Mesocricetus auratus Mdh2, Malate dehydrogenase [A0A1U7QJU2]

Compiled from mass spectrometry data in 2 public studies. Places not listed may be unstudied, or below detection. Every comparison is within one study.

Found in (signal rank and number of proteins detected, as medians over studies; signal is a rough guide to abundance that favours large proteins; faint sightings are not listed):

- inferior colliculus — #19 of 5000 (1 study)
- BHK-21 cells — #36 of 7000 (1 study)

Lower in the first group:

- hamster BHK-21 fibroblast cells; 4 °C cold exposure vs 37 °C: 1.6× (n=4)